== Akkermansia muciniphila Amuc_0729 – Aminoglycoside phosphotransferase [B2UQ31] ==

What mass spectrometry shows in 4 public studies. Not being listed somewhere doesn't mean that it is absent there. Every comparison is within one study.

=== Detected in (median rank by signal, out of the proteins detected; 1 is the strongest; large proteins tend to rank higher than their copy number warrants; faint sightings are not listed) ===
• cultured cells: no. 410 of 1100 (2 studies, 390 to 440)
• feces (Mus musculus with Bacteroides caecimuris with Akkermansia muciniphila): no. 2600 of 3900 (1 study)

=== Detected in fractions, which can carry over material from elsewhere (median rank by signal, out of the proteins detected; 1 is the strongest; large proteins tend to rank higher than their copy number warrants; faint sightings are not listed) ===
• cultured cells, extracellular vesicles: no. 180 of 1200 (1 study)

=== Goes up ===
• feces of gnotobiotic mice colonized with Bacteroides caecimuris | added Akkermansia muciniphila vs Bacteroides caecimuris alone, in control mice | quantified only in wild type, +Akkermansia (n=6)

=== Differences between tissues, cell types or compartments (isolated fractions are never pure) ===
• secreted fractions of Akkermansia muciniphila culture medium | extracellular vesicles vs EV-free supernatant | 6.4x higher (n=3)